# RTRAF, RNA transcription, translation and transport factor protein in Felis catus

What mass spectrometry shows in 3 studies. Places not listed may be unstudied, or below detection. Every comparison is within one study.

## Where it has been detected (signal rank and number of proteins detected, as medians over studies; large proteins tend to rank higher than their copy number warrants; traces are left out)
renal cortex	#630 of 2600 (1 study)
renal medulla	#730 of 2400 (1 study)
brain	#580 of 1300 (1 study)
oocytes	#1300 of 3200 (1 study)